Schizosaccharomyces pombe rga7 Probable Rho-GTPase-activating protein 7

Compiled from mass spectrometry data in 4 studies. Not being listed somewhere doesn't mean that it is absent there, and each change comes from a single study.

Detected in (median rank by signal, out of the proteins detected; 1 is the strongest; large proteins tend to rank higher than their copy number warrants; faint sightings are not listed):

cultured cells; #990 of 2400 (3 studies, 910 to 1300)

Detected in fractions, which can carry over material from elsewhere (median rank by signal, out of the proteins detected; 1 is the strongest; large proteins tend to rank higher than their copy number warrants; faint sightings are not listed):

cultured cells, culture medium; #580 of 2800 (1 study)

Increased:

thiamine (4 h, slp1 repression) vs 0 h, in fission yeast p41-nmt1:slp1 cells grown in EMM: 1.7-fold (n=4)
thiamine (5 h, slp1 repression) vs 0 h, in fission yeast p41-nmt1:slp1 cells grown in EMM: 1.8-fold (n=4)
thiamine (6 h, slp1 repression) vs 0 h, in fission yeast p41-nmt1:slp1 cells grown in EMM: 1.7-fold (n=4)
phosphate starvation for 12 h vs phosphate-replete medium, in culture medium of Schizosaccharomyces pombe cells grown in defined synthetic medium for 12 h: 1.6-fold (n=3)